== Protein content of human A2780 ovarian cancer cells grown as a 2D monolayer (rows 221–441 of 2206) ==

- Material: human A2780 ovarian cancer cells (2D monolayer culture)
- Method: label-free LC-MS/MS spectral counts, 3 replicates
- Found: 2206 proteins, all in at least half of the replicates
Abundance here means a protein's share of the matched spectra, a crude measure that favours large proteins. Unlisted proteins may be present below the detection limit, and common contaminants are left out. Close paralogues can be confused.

{"gene name": "ECHS1", "protein name": "Enoyl-CoA hydratase, mitochondrial", "amount (%)": 0.096}
{"gene name": "GANAB", "protein name": "Neutral alpha-glucosidase AB", "amount (%)": 0.096}
{"gene name": "EPRS1", "protein name": "Bifunctional glutamate/proline--tRNA ligase", "amount (%)": 0.096}
{"gene name": "MANF", "protein name": "Mesencephalic astrocyte-derived neurotrophic factor", "amount (%)": 0.095}
{"gene name": "PAICS", "protein name": "Bifunctional phosphoribosylaminoimidazole carboxylase/phosphoribosylaminoimidazole succinocarboxamide synthetase", "amount (%)": 0.095}
{"gene name": "NUDT5", "protein name": "ADP-sugar pyrophosphatase", "amount (%)": 0.094}
{"gene name": "CLIC2/CLIC6/CLIC5/…", "protein name": "Chloride intracellular channel protein 2", "amount (%)": 0.094}
{"gene name": "FABP5P3/FABP5", "protein name": "Putative fatty acid-binding protein 5-like protein 3", "amount (%)": 0.094}
{"gene name": "TOMM34", "protein name": "Mitochondrial import receptor subunit TOM34", "amount (%)": 0.094}
{"gene name": "PSMA4", "protein name": "Proteasome subunit alpha type", "amount (%)": 0.094}
{"gene name": "PFN2", "protein name": "Profilin-2", "amount (%)": 0.093}
{"gene name": "ACAA2", "protein name": "3-ketoacyl-CoA thiolase, mitochondrial", "amount (%)": 0.093}
{"gene name": "RPS18", "protein name": "Small ribosomal subunit protein uS13", "amount (%)": 0.093}
{"gene name": "YARS1", "protein name": "Tyrosine--tRNA ligase, cytoplasmic", "amount (%)": 0.092}
{"gene name": "SRP14", "protein name": "Signal recognition particle 14 kDa protein", "amount (%)": 0.092}
{"gene name": "ACTN4/SPTBN4", "protein name": "Alpha-actinin-4", "amount (%)": 0.092}
{"gene name": "UQCRC1", "protein name": "Cytochrome b-c1 complex subunit 1, mitochondrial", "amount (%)": 0.092}
{"gene name": "RPS28", "protein name": "Small ribosomal subunit protein eS28", "amount (%)": 0.091}
{"gene name": "TXNDC5", "protein name": "Thioredoxin domain-containing protein 5", "amount (%)": 0.091}
{"gene name": "TAGLN", "protein name": "Transgelin", "amount (%)": 0.091}
{"gene name": "DDX1", "protein name": "ATP-dependent RNA helicase DDX1", "amount (%)": 0.09}
{"gene name": "ACAT1", "protein name": "Acetyl-CoA acetyltransferase, mitochondrial", "amount (%)": 0.09}
{"gene name": "SNRPB/SNRPN", "protein name": "Small nuclear ribonucleoprotein-associated proteins B and B'", "amount (%)": 0.09}
{"gene name": "PDHB", "protein name": "Pyruvate dehydrogenase E1 component subunit beta, mitochondrial", "amount (%)": 0.09}
{"gene name": "VDAC2", "protein name": "Non-selective voltage-gated ion channel VDAC2", "amount (%)": 0.09}
{"gene name": "PPA2", "protein name": "Inorganic pyrophosphatase 2, mitochondrial", "amount (%)": 0.089}
{"gene name": "SND1", "protein name": "Staphylococcal nuclease domain-containing protein 1", "amount (%)": 0.089}
{"gene name": "NUP50", "protein name": "Nuclear pore complex protein Nup50", "amount (%)": 0.088}
{"gene name": "PSME2", "protein name": "Proteasome activator complex subunit 2", "amount (%)": 0.088}
{"gene name": "TPD52L2", "protein name": "Tumor protein D54", "amount (%)": 0.088}
{"gene name": "APEX1", "protein name": "exodeoxyribonuclease III", "amount (%)": 0.088}
{"gene name": "RCC1", "protein name": "Regulator of chromosome condensation", "amount (%)": 0.088}
{"gene name": "RPS19", "protein name": "Small ribosomal subunit protein eS19", "amount (%)": 0.088}
{"gene name": "AHCY", "protein name": "Adenosylhomocysteinase", "amount (%)": 0.088}
{"gene name": "RPL7A", "protein name": "Large ribosomal subunit protein eL8", "amount (%)": 0.088}
{"gene name": "CTSD", "protein name": "Cathepsin D", "amount (%)": 0.088}
{"gene name": "FSCN1", "protein name": "Fascin", "amount (%)": 0.087}
{"gene name": "RTCB", "protein name": "RNA-splicing ligase RtcB homolog", "amount (%)": 0.086}
{"gene name": "ATXN2L", "protein name": "Ataxin-2-like protein", "amount (%)": 0.086}
{"gene name": "NUCB1", "protein name": "Nucleobindin-1", "amount (%)": 0.086}
{"gene name": "PSMB5", "protein name": "Proteasome subunit beta type-5", "amount (%)": 0.086}
{"gene name": "H1-4/H1-1", "protein name": "Histone H1.4", "amount (%)": 0.085}
{"gene name": "ESD", "protein name": "S-formylglutathione hydrolase", "amount (%)": 0.084}
{"gene name": "G3BP1", "protein name": "G3BP stress granule assembly factor 1", "amount (%)": 0.084}
{"gene name": "PAFAH1B3", "protein name": "Platelet-activating factor acetylhydrolase IB subunit alpha1", "amount (%)": 0.084}
{"gene name": "FUS", "protein name": "RNA-binding protein FUS", "amount (%)": 0.084}
{"gene name": "PDAP1", "protein name": "28 kDa heat- and acid-stable phosphoprotein", "amount (%)": 0.084}
{"gene name": "TMSB4X", "protein name": "Thymosin beta-4", "amount (%)": 0.084}
{"gene name": "UQCRC2", "protein name": "Cytochrome b-c1 complex subunit 2, mitochondrial", "amount (%)": 0.083}
{"gene name": "PCNA", "protein name": "Proliferating cell nuclear antigen", "amount (%)": 0.083}
{"gene name": "PPP2R1A", "protein name": "Serine/threonine-protein phosphatase 2A 65 kDa regulatory subunit A alpha isoform", "amount (%)": 0.083}
{"gene name": "LMNA", "protein name": "Prelamin-A/C", "amount (%)": 0.083}
{"gene name": "EEF1B2", "protein name": "Elongation factor 1-beta", "amount (%)": 0.083}
{"gene name": "CAPZB", "protein name": "F-actin-capping protein subunit beta", "amount (%)": 0.082}
{"gene name": "YWHAB", "protein name": "14-3-3 protein beta/alpha", "amount (%)": 0.082}
{"gene name": "SARS1", "protein name": "Serine--tRNA ligase, cytoplasmic", "amount (%)": 0.082}
{"gene name": "HNRNPR", "protein name": "Heterogeneous nuclear ribonucleoprotein R", "amount (%)": 0.082}
{"gene name": "HDLBP", "protein name": "High density lipoprotein binding protein (Vigilin), isoform CRA_a", "amount (%)": 0.081}
{"gene name": "SEPTIN2", "protein name": "Septin-2", "amount (%)": 0.081}
{"gene name": "SRSF2/SRSF8", "protein name": "Serine/arginine-rich splicing factor 2", "amount (%)": 0.081}
{"gene name": "MAGI1", "protein name": "Membrane associated guanylate kinase, WW and PDZ domain containing 1", "amount (%)": 0.08}
{"gene name": "UBE2N/UBE2NL", "protein name": "Ubiquitin-conjugating enzyme E2 N", "amount (%)": 0.079}
{"gene name": "PSMD7", "protein name": "26S proteasome non-ATPase regulatory subunit 7", "amount (%)": 0.079}
{"gene name": "RPS13", "protein name": "Small ribosomal subunit protein uS15", "amount (%)": 0.079}
{"gene name": "NOLC1", "protein name": "Nucleolar and coiled-body phosphoprotein 1", "amount (%)": 0.078}
{"gene name": "CCT8", "protein name": "T-complex protein 1 subunit theta", "amount (%)": 0.078}
{"gene name": "UGDH", "protein name": "UDP-glucose 6-dehydrogenase", "amount (%)": 0.078}
{"gene name": "CBX3", "protein name": "Chromobox protein homolog 3", "amount (%)": 0.078}
{"gene name": "EIF2S2", "protein name": "Eukaryotic translation initiation factor 2 subunit 2", "amount (%)": 0.078}
{"gene name": "CAPZA1", "protein name": "F-actin-capping protein subunit alpha-1", "amount (%)": 0.078}
{"gene name": "KHDRBS1/KHDRBS2", "protein name": "KH domain-containing, RNA-binding, signal transduction-associated protein 1", "amount (%)": 0.077}
{"gene name": "PRCC", "protein name": "Proline-rich protein PRCC", "amount (%)": 0.077}
{"gene name": "ZYX", "protein name": "Zyxin", "amount (%)": 0.077}
{"gene name": "UBE2V1", "protein name": "Ubiquitin-conjugating enzyme E2 variant 1", "amount (%)": 0.077}
{"gene name": "XRCC5", "protein name": "X-ray repair cross-complementing protein 5", "amount (%)": 0.077}
{"gene name": "HNRNPDL", "protein name": "Heterogeneous nuclear ribonucleoprotein D-like", "amount (%)": 0.077}
{"gene name": "STMN1", "protein name": "Stathmin", "amount (%)": 0.077}
{"gene name": "HCFC1", "protein name": "Host cell factor 1", "amount (%)": 0.076}
{"gene name": "PRDX3", "protein name": "Thioredoxin-dependent peroxide reductase, mitochondrial", "amount (%)": 0.076}
{"gene name": "RPL5", "protein name": "Large ribosomal subunit protein uL18", "amount (%)": 0.076}
{"gene name": "SBDS", "protein name": "Ribosome maturation protein SBDS", "amount (%)": 0.076}
{"gene name": "DCPS", "protein name": "m7GpppX diphosphatase", "amount (%)": 0.076}
{"gene name": "RPL23A", "protein name": "Large ribosomal subunit protein uL23", "amount (%)": 0.075}
{"gene name": "ANP32CP/ANP32D/ANP32A", "protein name": "Putative uncharacterized protein ANP32CP", "amount (%)": 0.075}
{"gene name": "RPS11", "protein name": "Small ribosomal subunit protein uS17", "amount (%)": 0.075}
{"gene name": "KPNB1", "protein name": "Importin subunit beta-1", "amount (%)": 0.075}
{"gene name": "HADHB", "protein name": "Trifunctional enzyme subunit beta, mitochondrial", "amount (%)": 0.075}
{"gene name": "DDX17", "protein name": "Probable ATP-dependent RNA helicase DDX17", "amount (%)": 0.075}
{"gene name": "PDHA1/PDHA2", "protein name": "Pyruvate dehydrogenase E1 component subunit alpha, somatic form, mitochondrial", "amount (%)": 0.074}
{"gene name": "RPS16", "protein name": "Small ribosomal subunit protein uS9", "amount (%)": 0.074}
{"gene name": "FKBP10", "protein name": "Peptidyl-prolyl cis-trans isomerase FKBP10", "amount (%)": 0.074}
{"gene name": "DDX21", "protein name": "Nucleolar RNA helicase 2", "amount (%)": 0.074}
{"gene name": "PSMB7", "protein name": "Proteasome subunit beta type-7", "amount (%)": 0.074}
{"gene name": "PSMB4", "protein name": "Proteasome subunit beta type-4", "amount (%)": 0.074}
{"gene name": "PNP", "protein name": "Purine nucleoside phosphorylase", "amount (%)": 0.074}
{"gene name": "ANXA6", "protein name": "Annexin", "amount (%)": 0.074}
{"gene name": "LRRC59", "protein name": "Leucine-rich repeat-containing protein 59", "amount (%)": 0.074}
{"gene name": "RPS2", "protein name": "Small ribosomal subunit protein uS5", "amount (%)": 0.073}
{"gene name": "RANBP1", "protein name": "Ran-specific GTPase-activating protein", "amount (%)": 0.073}
{"gene name": "CKAP4", "protein name": "Cytoskeleton-associated protein 4", "amount (%)": 0.073}
{"gene name": "RCN1", "protein name": "Reticulocalbin-1", "amount (%)": 0.073}
{"gene name": "TARDBP", "protein name": "TAR DNA binding protein", "amount (%)": 0.073}
{"gene name": "GPI", "protein name": "glucose-6-phosphate isomerase", "amount (%)": 0.072}
{"gene name": "VBP1", "protein name": "Prefoldin subunit 3", "amount (%)": 0.072}
{"gene name": "CRMP1/DPYSL3/DPYSL2", "protein name": "Dihydropyrimidinase-related protein 1", "amount (%)": 0.072}
{"gene name": "CYCS", "protein name": "Cytochrome c", "amount (%)": 0.072}
{"gene name": "PSMA7/PSMA8", "protein name": "Proteasome subunit alpha type-7", "amount (%)": 0.072}
{"gene name": "USP5", "protein name": "Ubiquitin carboxyl-terminal hydrolase 5", "amount (%)": 0.072}
{"gene name": "FKBP3", "protein name": "Peptidyl-prolyl cis-trans isomerase FKBP3", "amount (%)": 0.072}
{"gene name": "IGF2BP3", "protein name": "Insulin-like growth factor 2 mRNA-binding protein 3", "amount (%)": 0.072}
{"gene name": "RBMXL2/RBMX/RBMXL3", "protein name": "RNA-binding motif protein, X-linked-like-2", "amount (%)": 0.072}
{"gene name": "TOMM70", "protein name": "Mitochondrial import receptor subunit TOM70", "amount (%)": 0.072}
{"gene name": "PRKCSH", "protein name": "Glucosidase 2 subunit beta", "amount (%)": 0.072}
{"gene name": "NDUFA5", "protein name": "NADH dehydrogenase [ubiquinone] 1 alpha subcomplex subunit 5", "amount (%)": 0.072}
{"gene name": "RPL8", "protein name": "Large ribosomal subunit protein uL2", "amount (%)": 0.072}
{"gene name": "CRK", "protein name": "Adapter molecule crk", "amount (%)": 0.071}
{"gene name": "CSTF2", "protein name": "Cleavage stimulation factor subunit 2", "amount (%)": 0.071}
{"gene name": "DUT", "protein name": "Deoxyuridine 5'-triphosphate nucleotidohydrolase, mitochondrial", "amount (%)": 0.071}
{"gene name": "PIN1P1/PIN1", "protein name": "Putative PIN1-like protein", "amount (%)": 0.071}
{"gene name": "PSMA2", "protein name": "Proteasome subunit alpha type-2", "amount (%)": 0.071}
{"gene name": "AIMP1", "protein name": "Aminoacyl tRNA synthase complex-interacting multifunctional protein 1", "amount (%)": 0.071}
{"gene name": "MCM3", "protein name": "DNA replication licensing factor MCM3", "amount (%)": 0.071}
{"gene name": "PIPSL/PSMD4", "protein name": "Putative PIP5K1A and PSMD4-like protein", "amount (%)": 0.071}
{"gene name": "RPL30", "protein name": "Large ribosomal subunit protein eL30", "amount (%)": 0.071}
{"gene name": "RPS15", "protein name": "Small ribosomal subunit protein uS19", "amount (%)": 0.07}
{"gene name": "EEF1D", "protein name": "Elongation factor 1-delta", "amount (%)": 0.07}
{"gene name": "RPS14", "protein name": "Small ribosomal subunit protein uS11", "amount (%)": 0.07}
{"gene name": "DFFA", "protein name": "DNA fragmentation factor subunit alpha", "amount (%)": 0.07}
{"gene name": "STRAP", "protein name": "Serine-threonine kinase receptor-associated protein", "amount (%)": 0.07}
{"gene name": "PSAP", "protein name": "Prosaposin", "amount (%)": 0.07}
{"gene name": "DCTN2", "protein name": "Dynactin subunit 2", "amount (%)": 0.07}
{"gene name": "CNBP", "protein name": "CCHC-type zinc finger nucleic acid binding protein", "amount (%)": 0.07}
{"gene name": "CTPS1", "protein name": "CTP synthase 1", "amount (%)": 0.069}
{"gene name": "GLUD1/GLUD2", "protein name": "Glutamate dehydrogenase 1, mitochondrial", "amount (%)": 0.069}
{"gene name": "GLOD4", "protein name": "Glyoxalase domain-containing protein 4", "amount (%)": 0.069}
{"gene name": "TPM2", "protein name": "Beta tropomyosin isoform", "amount (%)": 0.069}
{"gene name": "SSBP1", "protein name": "Single-stranded DNA-binding protein, mitochondrial", "amount (%)": 0.068}
{"gene name": "BAG2", "protein name": "BAG family molecular chaperone regulator 2", "amount (%)": 0.068}
{"gene name": "DDTL/DDT", "protein name": "D-dopachrome decarboxylase-like protein", "amount (%)": 0.068}
{"gene name": "MAP1B", "protein name": "Microtubule-associated protein 1B", "amount (%)": 0.068}
{"gene name": "RPL23", "protein name": "Large ribosomal subunit protein uL14", "amount (%)": 0.068}
{"gene name": "NAMPT", "protein name": "Nicotinamide phosphoribosyltransferase", "amount (%)": 0.068}
{"gene name": "AK1", "protein name": "Adenylate kinase isoenzyme 1", "amount (%)": 0.067}
{"gene name": "AKR1A1", "protein name": "Aldo-keto reductase family 1 member A1", "amount (%)": 0.067}
{"gene name": "CRKL", "protein name": "Crk-like protein", "amount (%)": 0.067}
{"gene name": "MSN", "protein name": "Moesin", "amount (%)": 0.066}
{"gene name": "HNRNPH3", "protein name": "Heterogeneous nuclear ribonucleoprotein H3", "amount (%)": 0.066}
{"gene name": "HINT1", "protein name": "Adenosine 5'-monophosphoramidase HINT1", "amount (%)": 0.066}
{"gene name": "ARF3/ARF1", "protein name": "ADP-ribosylation factor 3", "amount (%)": 0.066}
{"gene name": "CALD1", "protein name": "Caldesmon", "amount (%)": 0.066}
{"gene name": "PFDN6", "protein name": "Prefoldin subunit 6", "amount (%)": 0.066}
{"gene name": "CDC5L", "protein name": "Cell division cycle 5-like protein", "amount (%)": 0.066}
{"gene name": "TPD52", "protein name": "Tumor protein D52", "amount (%)": 0.066}
{"gene name": "HNRNPUL1", "protein name": "Heterogeneous nuclear ribonucleoprotein U-like protein 1", "amount (%)": 0.065}
{"gene name": "RUVBL2", "protein name": "RuvB-like 2", "amount (%)": 0.065}
{"gene name": "PCBP2", "protein name": "Poly(rC)-binding protein 2", "amount (%)": 0.065}
{"gene name": "RPL3/RPL3L", "protein name": "Large ribosomal subunit protein uL3", "amount (%)": 0.065}
{"gene name": "HNRNPA0", "protein name": "Heterogeneous nuclear ribonucleoprotein A0", "amount (%)": 0.065}
{"gene name": "EIF2S3/EIF2S3B", "protein name": "Eukaryotic translation initiation factor 2 subunit 3", "amount (%)": 0.065}
{"gene name": "IDH2", "protein name": "Isocitrate dehydrogenase [NADP], mitochondrial", "amount (%)": 0.065}
{"gene name": "EIF3G", "protein name": "Eukaryotic translation initiation factor 3 subunit G", "amount (%)": 0.065}
{"gene name": "PPP1CC", "protein name": "Serine/threonine-protein phosphatase PP1-gamma catalytic subunit", "amount (%)": 0.065}
{"gene name": "EIF2S1", "protein name": "Eukaryotic translation initiation factor 2 subunit 1", "amount (%)": 0.065}
{"gene name": "HMGB2", "protein name": "High mobility group protein B2", "amount (%)": 0.064}
{"gene name": "LPP", "protein name": "LIM domain containing preferred translocation partner in lipoma", "amount (%)": 0.064}
{"gene name": "GSR", "protein name": "Glutathione reductase, mitochondrial", "amount (%)": 0.063}
{"gene name": "NANS", "protein name": "N-acetylneuraminate-9-phosphate synthase", "amount (%)": 0.063}
{"gene name": "NEFL/NEFM/INA", "protein name": "Neurofilament light polypeptide", "amount (%)": 0.063}
{"gene name": "A1BG", "protein name": "Alpha-1B-glycoprotein", "amount (%)": 0.063}
{"gene name": "CMPK1", "protein name": "UMP-CMP kinase", "amount (%)": 0.062}
{"gene name": "PSMA6", "protein name": "Proteasome subunit alpha type-6", "amount (%)": 0.062}
{"gene name": "EIF1", "protein name": "Eukaryotic translation initiation factor 1", "amount (%)": 0.062}
{"gene name": "UBQLN1", "protein name": "Ubiquilin-1", "amount (%)": 0.062}
{"gene name": "ERH", "protein name": "Enhancer of rudimentary homolog", "amount (%)": 0.062}
{"gene name": "FEN1", "protein name": "Flap endonuclease 1", "amount (%)": 0.062}
{"gene name": "ACP1", "protein name": "Low molecular weight phosphotyrosine protein phosphatase", "amount (%)": 0.062}
{"gene name": "IMMT", "protein name": "MICOS complex subunit MIC60", "amount (%)": 0.062}
{"gene name": "ATP6V1A", "protein name": "V-type proton ATPase catalytic subunit A", "amount (%)": 0.062}
{"gene name": "SLIT2", "protein name": "Slit homolog 2 protein", "amount (%)": 0.062}
{"gene name": "NSFL1C", "protein name": "NSFL1 cofactor p47", "amount (%)": 0.062}
{"gene name": "GNB1", "protein name": "Guanine nucleotide-binding protein G(I)/G(S)/G(T) subunit beta-1", "amount (%)": 0.062}
{"gene name": "CBS", "protein name": "Cystathionine beta-synthase", "amount (%)": 0.061}
{"gene name": "RPL38", "protein name": "Large ribosomal subunit protein eL38", "amount (%)": 0.061}
{"gene name": "NAP1L1", "protein name": "Nucleosome assembly protein 1 like 1", "amount (%)": 0.061}
{"gene name": "FERMT2", "protein name": "Fermitin family homolog 2", "amount (%)": 0.061}
{"gene name": "RBBP4", "protein name": "Histone-binding protein RBBP4", "amount (%)": 0.061}
{"gene name": "JPT1", "protein name": "Jupiter microtubule associated homolog 1", "amount (%)": 0.061}
{"gene name": "TIGAR", "protein name": "Fructose-2,6-bisphosphatase TIGAR", "amount (%)": 0.061}
{"gene name": "ITGB1", "protein name": "Integrin beta-1", "amount (%)": 0.061}
{"gene name": "OLA1", "protein name": "Obg-like ATPase 1", "amount (%)": 0.061}
{"gene name": "SEPTIN7", "protein name": "Septin-7", "amount (%)": 0.061}
{"gene name": "COX5A", "protein name": "Cytochrome c oxidase subunit 5A, mitochondrial", "amount (%)": 0.061}
{"gene name": "THRAP3", "protein name": "Thyroid hormone receptor-associated protein 3", "amount (%)": 0.061}
{"gene name": "VASP", "protein name": "Vasodilator-stimulated phosphoprotein", "amount (%)": 0.061}
{"gene name": "HSD17B4", "protein name": "17-beta-hydroxysteroid dehydrogenase 4", "amount (%)": 0.061}
{"gene name": "TRAP1", "protein name": "Heat shock protein 75 kDa, mitochondrial", "amount (%)": 0.061}
{"gene name": "TOMM40", "protein name": "Mitochondrial import receptor subunit TOM40 homolog", "amount (%)": 0.061}
{"gene name": "HMGA2", "protein name": "High mobility group protein HMGI-C", "amount (%)": 0.06}
{"gene name": "SNW1", "protein name": "SNW domain-containing protein 1", "amount (%)": 0.06}
{"gene name": "DDX42", "protein name": "ATP-dependent RNA helicase DDX42", "amount (%)": 0.06}
{"gene name": "ECH1", "protein name": "Delta(3,5)-Delta(2,4)-dienoyl-CoA isomerase, mitochondrial", "amount (%)": 0.06}
{"gene name": "KIF5C/KIF5B/KIF5A", "protein name": "Kinesin heavy chain isoform 5C", "amount (%)": 0.06}
{"gene name": "SEPTIN9", "protein name": "Septin 9", "amount (%)": 0.06}
{"gene name": "EEF1G", "protein name": "Elongation factor 1-gamma", "amount (%)": 0.06}
{"gene name": "ALYREF", "protein name": "THO complex subunit 4", "amount (%)": 0.06}
{"gene name": "SARNP", "protein name": "SAP domain-containing ribonucleoprotein", "amount (%)": 0.06}
{"gene name": "TXNDC12", "protein name": "Thioredoxin domain-containing protein 12", "amount (%)": 0.06}
{"gene name": "HNRNPUL2", "protein name": "Heterogeneous nuclear ribonucleoprotein U-like protein 2", "amount (%)": 0.06}
{"gene name": "LMNB2", "protein name": "Lamin-B2", "amount (%)": 0.06}
{"gene name": "TMSB10", "protein name": "Thymosin beta-10", "amount (%)": 0.06}
{"gene name": "S100A11", "protein name": "Protein S100-A11", "amount (%)": 0.059}
{"gene name": "MAPRE1", "protein name": "Microtubule-associated protein RP/EB family member 1", "amount (%)": 0.059}
{"gene name": "HPRT1/PRTFDC1", "protein name": "Hypoxanthine-guanine phosphoribosyltransferase", "amount (%)": 0.059}
{"gene name": "FUBP3", "protein name": "Far upstream element-binding protein 3", "amount (%)": 0.059}
{"gene name": "EIF3I", "protein name": "Eukaryotic translation initiation factor 3 subunit I", "amount (%)": 0.059}
{"gene name": "DBN1", "protein name": "Drebrin", "amount (%)": 0.059}
{"gene name": "RPLP1", "protein name": "Large ribosomal subunit protein P1", "amount (%)": 0.059}
{"gene name": "PSPC1", "protein name": "Paraspeckle component 1", "amount (%)": 0.059}
{"gene name": "GRHPR", "protein name": "Glyoxylate reductase/hydroxypyruvate reductase", "amount (%)": 0.058}
{"gene name": "NDUFS1", "protein name": "NADH-ubiquinone oxidoreductase 75 kDa subunit, mitochondrial", "amount (%)": 0.058}
{"gene name": "RDX", "protein name": "Radixin", "amount (%)": 0.058}